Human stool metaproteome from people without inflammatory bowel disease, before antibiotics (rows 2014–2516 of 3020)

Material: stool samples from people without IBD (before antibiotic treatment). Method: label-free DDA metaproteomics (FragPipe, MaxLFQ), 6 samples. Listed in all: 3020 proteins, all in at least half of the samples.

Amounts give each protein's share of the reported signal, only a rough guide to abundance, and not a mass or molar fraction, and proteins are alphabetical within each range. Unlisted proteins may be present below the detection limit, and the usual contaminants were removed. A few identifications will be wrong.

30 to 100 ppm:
- Angiotensin-converting enzyme (ACE)
- Aldehyde dehydrogenase family 3 member A2 (ALDH3A2)
- Annexin A11 (ANXA11)
- Serum amyloid P-component (APCS)
- ADP-ribosylation factor 4 (ARF4)
- Sodium/potassium-transporting ATPase subunit beta-1 (ATP1B1)
- Carbonic anhydrase 1 (CA1)
- Catalase (CAT)
- Creatine kinase B-type (CKB)
- Oxygen-dependent coproporphyrinogen-III oxidase, mitochondrial (CPOX)
- Dehydrogenase/reductase SDR family member 11 (DHRS11)
- Deoxyribonuclease-1 (DNASE1)
- Eukaryotic initiation factor 4A-I (EIF4A1)
- Gamma-glutamyl hydrolase (GGH)
- Cell surface A33 antigen (GPA33)
- Hemopexin (HPX)
- Heat shock protein HSP 90-alpha (HSP90AA1)
- 10 kDa heat shock protein, mitochondrial (HSPE1)
- Immunoglobulin kappa variable 1-8 (IGKV1-8)
- Keratin, type II cytoskeletal 8 (KRT8)
- Lysosome-associated membrane glycoprotein 2 (LAMP2)
- Protein LEG1 homolog (LEG1)
- Probable maltase-glucoamylase 2 (MGAM2)
- Lysine--tRNA ligase (MGYG000000067_01300)
- Pyridoxal 5'-phosphate synthase subunit PdxS (MGYG000000135_04091)
- Cytosol non-specific dipeptidase (MGYG000000158_00440)
- 6,7-dimethyl-8-ribityllumazine synthase (MGYG000000164_01796)
- Chaperone protein DnaK (MGYG000000314_00249)
- 60 kDa chaperonin (MGYG000000359_01301)
- Membrane lipoprotein TmpC (MGYG000000724_01286)
- Acetate CoA-transferase YdiF (MGYG000001120_01406)
- 30S ribosomal protein S3 (MGYG000001186_01106)
- Pyruvate, phosphate dikinase (MGYG000001652_01307)
- 60 kDa chaperonin (MGYG000001681_00002)
- Aldehyde oxidoreductase (MGYG000001727_00821)
- hypothetical protein (MGYG000002645_01444)
- Ketol-acid reductoisomerase (NADP(+)) (MGYG000004894_00621)
- 50S ribosomal protein L22 (MGYG000005065_00698)
- hypothetical protein (MGYG000005127_00197)
- Chaperone protein HtpG (MGYG000005228_00724)
- Aldehyde-alcohol dehydrogenase (MGYG000005229_00188)
- Adenylosuccinate synthetase (MGYG000005280_00155)
- GMP synthase [glutamine-hydrolyzing] (MGYG000005536_01599)
- Fructose import binding protein FruE (MGYG000005558_01699)
- hypothetical protein (MGYG000005917_01468)
- Galactose-1-phosphate uridylyltransferase (MGYG000005983_01444)
- Acetate kinase (MGYG000006012_01377)
- Shikimate dehydrogenase (NADP(+)) (MGYG000006261_00960)
- Aminopeptidase C (MGYG000006307_01772)
- 60 kDa chaperonin (MGYG000006661_00755)
- Deoxyribose-phosphate aldolase (MGYG000006692_00628)
- Methyl-accepting chemotaxis protein II (MGYG000007062_02337)
- Glucosamine-6-phosphate deaminase 1 (MGYG000007467_02233)
- L-cystine-binding protein TcyA (MGYG000007495_00567)
- Membrane-bound lytic murein transglycosylase F (MGYG000008131_00720)
- 50S ribosomal protein L13 (MGYG000008164_01805)
- Pyruvate kinase (MGYG000008258_00181)
- hypothetical protein (MGYG000008267_00252)
- 4-hydroxy-tetrahydrodipicolinate synthase (MGYG000008289_01057)
- Glucose-6-phosphate isomerase B (MGYG000008391_01353)
- hypothetical protein (MGYG000008419_01342)
- DNA-directed RNA polymerase subunit alpha (MGYG000008495_01095)
- Ornithine carbamoyltransferase (MGYG000008498_02067)
- Ferredoxin--NADP reductase (MGYG000008755_01503)
- hypothetical protein (MGYG000008904_00809)
- 5-dehydro-2-deoxygluconokinase (MGYG000008942_01518)
- D-galactosamine-6-phosphate deaminase AgaS (MGYG000009260_01330)
- Elongation factor 4 (MGYG000009272_00111)
- Lysine--tRNA ligase (MGYG000009357_00460)
- hypothetical protein (MGYG000009389_02063)
- 60 kDa chaperonin (MGYG000009469_01187)
- Elongation factor 4 (MGYG000009508_00760)
- hypothetical protein (MGYG000009539_01693)
- Myo-inositol 2-dehydrogenase (MGYG000009600_00101)
- Putative KHG/KDPG aldolase (MGYG000010163_00541)
- L-methionine gamma-lyase (MGYG000010297_00665)
- Inositol 2-dehydrogenase/D-chiro-inositol 3-dehydrogenase (MGYG000010358_00553)
- hypothetical protein (MGYG000010382_00559)
- Uracil phosphoribosyltransferase (MGYG000010398_01254)
- Beta-hexosaminidase (MGYG000010560_00538)
- hypothetical protein (MGYG000010763_01528)
- Meso-diaminopimelate D-dehydrogenase (MGYG000010847_01057)
- Elongation factor G (MGYG000011021_01042)
- Ribonuclease (MGYG000011197_00475)
- Formate acetyltransferase (MGYG000011242_00321)
- N-acetylglucosamine-6-phosphate deacetylase (MGYG000011242_01418)
- Orotidine 5'-phosphate decarboxylase (MGYG000011272_02063)
- 4-hydroxy-tetrahydrodipicolinate synthase (MGYG000011337_02087)
- Xylose isomerase (MGYG000011452_00887)
- hypothetical protein (MGYG000011840_01410)
- (R)-phenyllactyl-CoA dehydratase beta subunit (MGYG000011842_01362)
- 50S ribosomal protein L21 (MGYG000011966_00284)
- Dipeptidase (MGYG000012058_01864)
- Elongation factor G (MGYG000012228_01070)
- Elongation factor G (MGYG000012244_02013)
- hypothetical protein (MGYG000012274_01446)
- Deoxyribose-phosphate aldolase (MGYG000012470_00352)
- LL-diaminopimelate aminotransferase (MGYG000012571_02009)
- Fructose-bisphosphate aldolase class 1 (MGYG000012829_02098)
- Sulfite reductase, dissimilatory-type subunit alpha (MGYG000013349_01862)
- Phosphoserine aminotransferase (MGYG000013374_00005)
- Shikimate dehydrogenase (NADP(+)) (MGYG000013396_01514)
- hypothetical protein (MGYG000013611_01585)
- hypothetical protein (MGYG000013788_00220)
- hypothetical protein (MGYG000013838_01081)
- hypothetical protein (MGYG000013904_00950)
- Elongation factor G (MGYG000014115_00179)
- hypothetical protein (MGYG000014490_00625)
- Fumarate reductase iron-sulfur subunit (MGYG000014647_03291)
- HPr kinase/phosphorylase (MGYG000014844_01180)
- hypothetical protein (MGYG000014877_00472)
- hypothetical protein (MGYG000014947_00390)
- hypothetical protein (MGYG000015390_00879)
- Pyrrolidone-carboxylate peptidase (MGYG000015437_00949)
- Phosphate propanoyltransferase (MGYG000015576_01233)
- Glycogen biosynthesis protein GlgD (MGYG000015655_00634)
- Lysine 5,6-aminomutase alpha subunit (MGYG000015672_00405)
- Inosine-5'-monophosphate dehydrogenase (MGYG000015835_01526)
- Aspartate aminotransferase (MGYG000016000_01681)
- hypothetical protein (MGYG000016152_01786)
- hypothetical protein (MGYG000016482_01125)
- Caffeyl-CoA reductase-Etf complex subunit CarE (MGYG000017095_00648)
- Beta-galactosidase (MGYG000017116_01321)
- Formate acetyltransferase (MGYG000017243_01470)
- Membrane-bound lytic murein transglycosylase F (MGYG000017347_00519)
- hypothetical protein (MGYG000017834_01655)
- hypothetical protein (MGYG000018628_02132)
- hypothetical protein (MGYG000018910_01384)
- Glycine reductase complex component B subunit gamma (MGYG000019255_01622)
- Galactose-1-phosphate uridylyltransferase (MGYG000019298_00866)
- hypothetical protein (MGYG000019400_00865)
- Ketol-acid reductoisomerase (NADP(+)) (MGYG000020472_01422)
- Non-reducing end alpha-L-arabinofuranosidase BoGH43B (MGYG000020852_01382)
- Membrane lipoprotein TmpC (MGYG000020907_00471)
- Ribosome-binding ATPase YchF (MGYG000021141_00662)
- hypothetical protein (MGYG000021155_01087)
- hypothetical protein (MGYG000021340_00921)
- ABC transporter periplasmic-binding protein YtfQ (MGYG000022128_01994)
- hypothetical protein (MGYG000023494_00154)
- Erythritol/L-threitol-binding protein (MGYG000023604_01424)
- 1-deoxy-D-xylulose-5-phosphate synthase (MGYG000024193_00385)
- Lipoprotein LipO (MGYG000024403_00051)
- Chaperone protein DnaK (MGYG000024626_00992)
- Pyruvate, phosphate dikinase (MGYG000024727_01353)
- Glutathione-binding protein GsiB (MGYG000025987_00666)
- Elongation factor G (MGYG000025993_00869)
- Purine nucleoside phosphorylase 1 (MGYG000026008_01000)
- Putative oxidoreductase YgfK (MGYG000027564_01968)
- Bifunctional PGK/TIM (MGYG000027983_00756)
- hypothetical protein (MGYG000028208_00900)
- Glutaconyl-CoA decarboxylase subunit alpha (MGYG000030299_01942)
- Oligopeptide-binding protein AmiA (MGYG000030656_01009)
- Glucosamine-6-phosphate deaminase 1 (MGYG000030796_01656)
- putative D-methionine-binding lipoprotein MetQ (MGYG000031029_01045)
- Histidine ammonia-lyase (MGYG000031758_00389)
- D-galactose-binding periplasmic protein (MGYG000032096_01575)
- Ribonuclease J 1 (MGYG000032390_00698)
- 1-deoxy-D-xylulose-5-phosphate synthase (MGYG000032428_02207)
- 30S ribosomal protein S17 (MGYG000032501_01067)
- Pyruvate, phosphate dikinase (MGYG000032673_00843)
- Caffeyl-CoA reductase-Etf complex subunit CarD (MGYG000032775_02188)
- hypothetical protein (MGYG000032848_00996)
- Transketolase (MGYG000032976_02504)
- PTS system glucose-specific EIIA component (MGYG000033003_00831)
- DNA-directed RNA polymerase subunit beta (MGYG000033046_01704)
- hypothetical protein (MGYG000033230_01026)
- Elongation factor G (MGYG000033415_00619)
- Dihydroxy-acid dehydratase (MGYG000033845_01192)
- Protein translocase subunit SecA (MGYG000034394_00513)
- hypothetical protein (MGYG000034448_01335)
- Glucose-6-phosphate isomerase (MGYG000034799_00079)
- Enolase (MGYG000037107_00152)
- L-erythro-3,5-diaminohexanoate dehydrogenase (MGYG000037410_01197)
- Dihydroxy-acid dehydratase (MGYG000038655_01136)
- Polyribonucleotide nucleotidyltransferase (MGYG000038783_00872)
- Meso-diaminopimelate D-dehydrogenase (MGYG000039408_02358)
- Phosphoenolpyruvate carboxykinase (ATP) (MGYG000041052_01274)
- 1,4-alpha-glucan branching enzyme GlgB (MGYG000042147_00505)
- hypothetical protein (MGYG000042800_02131)
- hypothetical protein (MGYG000043881_01855)
- 2,3-bisphosphoglycerate-independent phosphoglycerate mutase (MGYG000043896_00399)
- Fructose-bisphosphate aldolase (MGYG000043943_01214)
- Caffeate CoA-transferase (MGYG000044020_00689)
- Putative aminotransferase/MSMEI_6121 (MGYG000045136_00971)
- hypothetical protein (MGYG000045903_03128)
- 50S ribosomal protein L7/L12 (MGYG000045958_01515)
- Cinnamoyl-CoA:phenyllactate CoA-transferase (MGYG000046245_00552)
- Chaperone protein DnaK (MGYG000046285_01035)
- 60 kDa chaperonin (MGYG000046859_01034)
- L-ribulose-5-phosphate 4-epimerase UlaF (MGYG000047104_01214)
- Rubrerythrin (MGYG000048898_01538)
- Cell division protein FtsA (MGYG000049620_00988)
- Bifunctional PGK/TIM (MGYG000049772_00510)
- hypothetical protein (MGYG000049890_00035)
- hypothetical protein (MGYG000050185_00809)
- 30S ribosomal protein S17 (MGYG000050597_01758)
- Phosphoenolpyruvate carboxykinase (ATP) (MGYG000050855_00438)
- Glucose-1-phosphate adenylyltransferase (MGYG000051069_00465)
- 30S ribosomal protein S11 (MGYG000051194_01604)
- PTS system mannose-specific EIIAB component (MGYG000051681_00112)
- hypothetical protein (MGYG000051738_00841)
- Cysteine--tRNA ligase (MGYG000052556_01731)
- Ketol-acid reductoisomerase (NADP(+)) (MGYG000053308_01626)
- hypothetical protein (MGYG000053596_00577)
- hypothetical protein (MGYG000053605_01046)
- hypothetical protein (MGYG000055309_01072)
- hypothetical protein (MGYG000056365_01724)
- hypothetical protein (MGYG000056546_01547)
- 30S ribosomal protein S3 (MGYG000057542_01462)
- Beta-hexosaminidase (MGYG000059073_01065)
- hypothetical protein (MGYG000059144_00360)
- hypothetical protein (MGYG000059636_00323)
- Caffeate CoA-transferase (MGYG000060928_01265)
- Galactose-6-phosphate isomerase subunit LacB (MGYG000061914_01347)
- Sialic acid-binding periplasmic protein SiaP (MGYG000061917_00715)
- hypothetical protein (MGYG000062900_00230)
- Anaerobic nitric oxide reductase flavorubredoxin (MGYG000063122_00474)
- hypothetical protein (MGYG000063578_01816)
- Flagellin (MGYG000064727_01121)
- ATP-dependent Clp protease proteolytic subunit (MGYG000065681_00629)
- Kynurenine formamidase (MGYG000066150_01852)
- Phosphoribosylaminoimidazole-succinocarboxamide synthase (MGYG000066214_00476)
- 1-deoxy-D-xylulose-5-phosphate synthase (MGYG000068304_01096)
- Beta-hexosaminidase (MGYG000069417_01490)
- Phosphoserine aminotransferase (MGYG000069877_00767)
- Serine--tRNA ligase (MGYG000070248_00694)
- Triosephosphate isomerase (MGYG000072036_01346)
- Oleate hydratase (MGYG000072066_02279)
- hypothetical protein (MGYG000072123_01634)
- Polyphosphate kinase (MGYG000072249_02298)
- Lipoprotein LipO (MGYG000073074_00473)
- hypothetical protein (MGYG000074998_00376)
- hypothetical protein (MGYG000075488_01206)
- Ornithine carbamoyltransferase (MGYG000076249_00453)
- UvrABC system protein A (MGYG000076890_00637)
- hypothetical protein (MGYG000077772_01805)
- hypothetical protein (MGYG000078873_01026)
- Glutamine synthetase (MGYG000081060_00172)
- Phosphoenolpyruvate carboxykinase (ATP) (MGYG000081435_02003)
- TonB-dependent receptor SusC (MGYG000082683_00501)
- Elongation factor G (MGYG000084045_01439)
- NAD(P)H-quinone oxidoreductase subunit I, chloroplastic (MGYG000085088_01785)
- Transketolase (MGYG000086752_00287)
- hypothetical protein (MGYG000087221_01508)
- hypothetical protein (MGYG000088951_00134)
- hypothetical protein (MGYG000089648_02275)
- Dipeptidase (MGYG000091586_00161)
- Elongation factor G (MGYG000092018_01044)
- TelA-like protein (MGYG000092501_01168)
- Cysteine synthase (MGYG000093364_01694)
- NADP-specific glutamate dehydrogenase (MGYG000094226_01506)
- S-adenosylmethionine synthase (MGYG000095328_01129)
- Aldose 1-epimerase (MGYG000095948_00857)
- Isoleucine--tRNA ligase (MGYG000096485_01132)
- Enolase (MGYG000097193_00099)
- hypothetical protein (MGYG000098027_00657)
- hypothetical protein (MGYG000098389_04002)
- Pyruvate, phosphate dikinase (MGYG000099011_01375)
- Formate acetyltransferase 1 (MGYG000099605_01083)
- Meso-diaminopimelate D-dehydrogenase (MGYG000099657_01380)
- Ketol-acid reductoisomerase (NAD(+)) (MGYG000099859_01767)
- Formate acetyltransferase (MGYG000100492_00385)
- N-acetyl-gamma-glutamyl-phosphate reductase (MGYG000101093_01441)
- hypothetical protein (MGYG000103431_01299)
- Oleate hydratase (MGYG000104113_01387)
- Cinnamate reductase (MGYG000104259_01147)
- Chaperone protein DnaK (MGYG000105483_00760)
- D-tagatose-1,6-bisphosphate aldolase subunit GatY (MGYG000105970_00767)
- hypothetical protein (MGYG000106739_00055)
- Dipeptidase (MGYG000107991_01121)
- Propionyl-CoA carboxylase beta chain (MGYG000110413_01136)
- hypothetical protein (MGYG000110730_03082)
- Beta-hexosaminidase (MGYG000111758_02220)
- hypothetical protein (MGYG000112106_00879)
- Fructose-6-phosphate aldolase 2 (MGYG000112427_01580)
- Levanase (MGYG000112810_00897)
- Beta-galactosidase (MGYG000113039_00537)
- Aspartate ammonia-lyase (MGYG000114565_00892)
- hypothetical protein (MGYG000114803_00128)
- Chaperone protein DnaK (MGYG000115060_01262)
- NADP-specific glutamate dehydrogenase (MGYG000115064_01625)
- Elongation factor G (MGYG000115237_01834)
- DNA-directed RNA polymerase subunit beta (MGYG000118169_03044)
- Trehalose import ATP-binding protein SugC (MGYG000120945_01361)
- transaldolase (MGYG000122682_00196)
- 1,3-beta-galactosyl-N-acetylhexosamine phosphorylase (MGYG000123459_02531)
- 5-dehydro-2-deoxygluconokinase (MGYG000124841_01105)
- Leucine--tRNA ligase (MGYG000126912_00132)
- Glycogen phosphorylase (MGYG000128077_00275)
- hypothetical protein (MGYG000128194_01760)
- Aspartate--tRNA ligase (MGYG000128355_00989)
- Peptide chain release factor 3 (MGYG000128654_00370)
- hypothetical protein (MGYG000130948_01118)
- Phosphoserine aminotransferase (MGYG000131222_01057)
- NADP-specific glutamate dehydrogenase (MGYG000131650_01270)
- Acetate kinase (MGYG000132428_00943)
- hypothetical protein (MGYG000132768_02395)
- Elongation factor Tu (MGYG000132893_00525)
- NAD-specific glutamate dehydrogenase (MGYG000133459_01837)
- hypothetical protein (MGYG000133471_00794)
- Oligopeptide-binding protein OppA (MGYG000133565_01847)
- L-ribulose-5-phosphate 4-epimerase UlaF (MGYG000133791_01052)
- D-tagatose-1,6-bisphosphate aldolase subunit KbaY (MGYG000136520_00947)
- Xylulose kinase (MGYG000136926_00339)
- Adenylosuccinate synthetase (MGYG000138261_00928)
- Glyceraldehyde-3-phosphate dehydrogenase (MGYG000139645_01498)
- hypothetical protein (MGYG000139943_00220)
- hypothetical protein (MGYG000140979_00274)
- Formate acetyltransferase (MGYG000141530_00758)
- hypothetical protein (MGYG000141966_00620)
- Methionine--tRNA ligase (MGYG000142524_01471)
- Reverse rubrerythrin-1 (MGYG000142909_01388)
- UDP-N-acetylmuramoyl-tripeptide--D-alanyl-D-alanine ligase (MGYG000144795_00580)
- Oligopeptide-binding protein AmiA (MGYG000144962_00766)
- putative M18 family aminopeptidase 2 (MGYG000144993_00880)
- hypothetical protein (MGYG000145180_00341)
- Putative thiazole biosynthetic enzyme (MGYG000146215_00461)
- 50S ribosomal protein L16 (MGYG000147133_00353)
- Beta-glucuronidase (MGYG000147194_01457)
- Reverse rubrerythrin-1 (MGYG000147758_02391)
- Glucose/galactose-binding lipoprotein (MGYG000149065_01010)
- Elongation factor Tu (MGYG000149376_01621)
- Acetate CoA-transferase subunit alpha (MGYG000149402_00340)
- Cellulose 1,4-beta-cellobiosidase (MGYG000150053_00928)
- Formate acetyltransferase (MGYG000150857_02652)
- 30S ribosomal protein S9 (MGYG000152912_00763)
- hypothetical protein (MGYG000153200_01471)
- Glutamate-1-semialdehyde 2,1-aminomutase (MGYG000153737_00598)
- hypothetical protein (MGYG000154207_00180)
- Methionine--tRNA ligase (MGYG000154904_00414)
- Uronate isomerase (MGYG000155924_01943)
- Adenylosuccinate lyase (MGYG000157941_00854)
- Acetate kinase (MGYG000158987_01233)
- Methionine--tRNA ligase (MGYG000159176_00535)
- Bifunctional purine biosynthesis protein PurH (MGYG000159479_00355)
- Phosphoglycerate kinase (MGYG000159669_00879)
- Chaperone protein DnaK (MGYG000160567_01209)
- Oligo-1,6-glucosidase (MGYG000162529_02006)
- Galactose-6-phosphate isomerase subunit LacB (MGYG000162879_00978)
- Thymidylate synthase 1 (MGYG000163545_00397)
- hypothetical protein (MGYG000163822_00871)
- hypothetical protein (MGYG000166809_00922)
- putative phosphotransferase enzyme IIB component (MGYG000167723_01510)
- hypothetical protein (MGYG000168947_02224)
- Formate--tetrahydrofolate ligase (MGYG000169939_01068)
- Cellobiose phosphorylase (MGYG000170024_00555)
- Ribonuclease J1 (MGYG000170235_01433)
- 2,3-bisphosphoglycerate-independent phosphoglycerate mutase (MGYG000172882_00200)
- PTS-dependent dihydroxyacetone kinase 2, dihydroxyacetone-binding subunit DhaK (MGYG000173349_02100)
- Deoxyribose-phosphate aldolase (MGYG000174108_00935)
- DNA-directed RNA polymerase subunit beta (MGYG000175161_00796)
- Elongation factor Tu (MGYG000175197_00901)
- Ribose-phosphate pyrophosphokinase (MGYG000175629_02659)
- Glucosamine-6-phosphate deaminase 1 (MGYG000177263_00994)
- UDP-glucose 4-epimerase (MGYG000178869_00571)
- DNA-directed RNA polymerase subunit beta (MGYG000179735_01463)
- Orotate phosphoribosyltransferase (MGYG000179751_01491)
- 3-isopropylmalate dehydrogenase (MGYG000180974_01522)
- hypothetical protein (MGYG000182540_03332)
- hypothetical protein (MGYG000182827_00419)
- Acryloyl-CoA reductase electron transfer subunit beta (MGYG000183551_00523)
- 2,3-bisphosphoglycerate-independent phosphoglycerate mutase (MGYG000184229_01842)
- L-glyceraldehyde 3-phosphate reductase (MGYG000184686_01339)
- Oligo-1,6-glucosidase (MGYG000185563_02319)
- Glutathione-binding protein GsiB (MGYG000185720_01038)
- hypothetical protein (MGYG000185827_01615)
- Inositol 2-dehydrogenase/D-chiro-inositol 3-dehydrogenase (MGYG000186003_01495)
- Putative aminotransferase/MSMEI_6121 (MGYG000186281_01206)
- 1,4-alpha-glucan branching enzyme GlgB (MGYG000186465_00252)
- DNA-directed RNA polymerase subunit beta' (MGYG000188440_01281)
- ATP-dependent zinc metalloprotease FtsH (MGYG000189041_00397)
- NAD-specific glutamate dehydrogenase (MGYG000189381_00501)
- Inosine-5'-monophosphate dehydrogenase (MGYG000189783_02172)
- hypothetical protein (MGYG000191168_01128)
- Ribose-5-phosphate isomerase A (MGYG000193739_00859)
- Methionine--tRNA ligase (MGYG000194083_01990)
- Non-reducing end alpha-L-arabinofuranosidase BoGH43A (MGYG000194400_00915)
- Nitric oxide reductase (MGYG000194679_01755)
- PTS system glucose-specific EIICBA component (MGYG000195697_00314)
- hypothetical protein (MGYG000195886_00078)
- L-ribulose-5-phosphate 4-epimerase UlaF (MGYG000199338_01380)
- Formate--tetrahydrofolate ligase (MGYG000200018_00069)
- Thymidine phosphorylase (MGYG000201774_01447)
- NAD-dependent malic enzyme (MGYG000202221_01607)
- Branched-chain-amino-acid aminotransferase (MGYG000203957_00333)
- Polyribonucleotide nucleotidyltransferase (MGYG000204322_01678)
- NADP-specific glutamate dehydrogenase (MGYG000204572_00351)
- Glyoxylate/hydroxypyruvate reductase B (MGYG000206573_01033)
- Triosephosphate isomerase (MGYG000206991_00280)
- 3-hydroxybutyryl-CoA dehydrogenase (MGYG000209643_02458)
- hypothetical protein (MGYG000210475_01164)
- Elongation factor Tu (MGYG000211279_00234)
- 50S ribosomal protein L2 (MGYG000211768_00936)
- Leucine-, isoleucine-, valine-, threonine-, and alanine-binding protein (MGYG000212390_00475)
- hypothetical protein (MGYG000212557_02760)
- hypothetical protein (MGYG000212840_00158)
- Membrane lipoprotein TmpC (MGYG000212929_02115)
- Cinnamoyl-CoA:phenyllactate CoA-transferase (MGYG000214167_00278)
- hypothetical protein (MGYG000217310_00037)
- hypothetical protein (MGYG000217730_00035)
- N-acetylglucosamine-6-phosphate deacetylase (MGYG000218395_00336)
- Chaperone protein DnaK (MGYG000219030_00092)
- Acetate kinase (MGYG000219240_00102)
- Membrane-bound lytic murein transglycosylase F (MGYG000219716_01306)
- Oligopeptide-binding protein OppA (MGYG000220110_01521)
- Caffeate CoA-transferase (MGYG000220561_00623)
- Purine-binding protein (MGYG000221468_00658)
- Bifunctional purine biosynthesis protein PurH (MGYG000224927_01895)
- 50S ribosomal protein L3 (MGYG000225678_00518)
- Elongation factor G (MGYG000225888_00677)
- hypothetical protein (MGYG000226416_01379)
- L-lactate dehydrogenase (MGYG000226864_00123)
- Butanoate coenzyme A-transferase (MGYG000227347_01095)
- Caffeyl-CoA reductase-Etf complex subunit CarE (MGYG000227516_00765)
- Elongation factor G (MGYG000228584_01679)
- hypothetical protein (MGYG000229128_00960)
- hypothetical protein (MGYG000229150_00129)
- D-galactosyl-beta-1->4-L-rhamnose phosphorylase (MGYG000229610_00706)
- Fumarate hydratase class I, anaerobic (MGYG000229832_00854)
- Aspartate--tRNA(Asp) ligase (MGYG000232263_00608)
- Histidine--tRNA ligase (MGYG000232279_01841)
- Caffeine dehydrogenase subunit gamma (MGYG000232349_02874)
- 3-isopropylmalate dehydratase large subunit (MGYG000233681_01320)
- Glucose-1-phosphate adenylyltransferase (MGYG000233822_01581)
- Bifunctional purine biosynthesis protein PurH (MGYG000235865_01310)
- Elongation factor G (MGYG000236689_00280)
- Intracellular exo-alpha-L-arabinofuranosidase 2 (MGYG000236959_01776)
- Inosine-5'-monophosphate dehydrogenase (MGYG000237568_02167)
- Anaerobic nitric oxide reductase flavorubredoxin (MGYG000239613_01357)
- L-arabinose isomerase (MGYG000239788_01794)
- hypothetical protein (MGYG000240228_00654)
- Elongation factor Ts (MGYG000241193_00393)
- DNA-directed RNA polymerase subunit alpha (MGYG000241504_02194)
- hypothetical protein (MGYG000242787_00325)
- hypothetical protein (MGYG000243830_01425)
- Bifunctional alpha-galactosidase/sucrose kinase AgaSK (MGYG000243843_00866)
- hypothetical protein (MGYG000244261_01980)
- Oligopeptide-binding protein AmiA (MGYG000246417_01054)
- 3-hydroxybutyryl-CoA dehydrogenase (MGYG000248392_01709)
- hypothetical protein (MGYG000250428_01457)
- GDP-mannose 4,6-dehydratase (MGYG000251148_01987)
- hypothetical protein (MGYG000251233_01640)
- putative M18 family aminopeptidase 1 (MGYG000251756_02277)
- Valine--tRNA ligase (MGYG000252076_00793)
- hypothetical protein (MGYG000252101_00069)
- Imidazolonepropionase (MGYG000252973_01389)
- Polyribonucleotide nucleotidyltransferase (MGYG000253992_01672)
- Phosphoglycerate kinase (MGYG000254008_00613)
- Flagellin (MGYG000254138_01849)
- putative 6-phospho-beta-glucosidase (MGYG000254192_00720)
- putative M18 family aminopeptidase 1 (MGYG000257301_00817)
- putative sugar-binding periplasmic protein (MGYG000257745_01454)
- hypothetical protein (MGYG000257798_01429)
- hypothetical protein (MGYG000258998_00882)
- Acryloyl-CoA reductase electron transfer subunit gamma (MGYG000261825_01618)
- hypothetical protein (MGYG000262377_01293)
- Formate acetyltransferase (MGYG000263516_01564)
- TonB-dependent receptor SusC (MGYG000264085_04075)
- GMP synthase [glutamine-hydrolyzing] (MGYG000265430_01996)
- Phosphoribosylamine--glycine ligase (MGYG000266461_00395)
- Orotate phosphoribosyltransferase (MGYG000266688_01365)
- Elongation factor G (MGYG000267925_01581)
- 60 kDa chaperonin (MGYG000270840_00754)
- Error-prone DNA polymerase (MGYG000272188_00251)
- hypothetical protein (MGYG000272547_01707)
- Elongation factor G (MGYG000272680_00182)
- Multiple sugar-binding protein (MGYG000272960_02972)
- Threonine synthase (MGYG000273137_01766)
- Elongation factor G (MGYG000273983_01050)
- 2-amino-3-ketobutyrate coenzyme A ligase (MGYG000275688_00680)
- Threonine--tRNA ligase (MGYG000275748_01383)
- Tryptophanase 1 (MGYG000278509_01446)
- 1-deoxy-D-xylulose-5-phosphate synthase (MGYG000279224_00992)
- Phosphoribosylaminoimidazole-succinocarboxamide synthase (MGYG000280209_00834)
- Solute-binding protein (MGYG000282382_00091)
- Inosine-5'-monophosphate dehydrogenase (MGYG000283763_01899)
- Fumarate hydratase class I, anaerobic (MGYG000285033_01264)
- NADP-specific glutamate dehydrogenase A1 (MGYG000286103_01658)
- Triosephosphate isomerase (MGYG000286282_00307)
- 4-hydroxy-3-methylbut-2-en-1-yl diphosphate synthase (flavodoxin) (MGYG000286408_01403)
- Lactate racemase (MGYG000287692_02804)
- Mucin-5B (MUC5B)
- Unconventional myosin-Id (MYO1D)
- Alpha-N-acetylglucosaminidase (NAGLU)
- Nucleoside diphosphate kinase A (NME1)
- Xaa-Pro dipeptidase (PEPD)
- Phosphoglycerate mutase 2 (PGAM2)
- Phospholipid phosphatase 1 (PLPP1)
- Proteasome subunit alpha type-3 (PSMA3)
- Proteasome subunit alpha type-5 (PSMA5)
- Proteasome subunit alpha type-6 (PSMA6)
- Proteasome subunit alpha type-7 (PSMA7)
- Proteasome subunit beta type-4 (PSMB4)
- Proteasome subunit beta type-8 (PSMB8)
- Ribonuclease T2 (RNASET2)
- Alpha-1-antichymotrypsin (SERPINA3)
- Alpha-2-antiplasmin (SERPINF2)
- ADP/ATP translocase 2 (SLC25A5)
- Amino acid transporter heavy chain SLC3A1 (SLC3A1)
- Stomatin (STOM)
- Tropomyosin alpha-1 chain (TPM1)
- Tripeptidyl-peptidase 1 (TPP1)
- Transthyretin (TTR)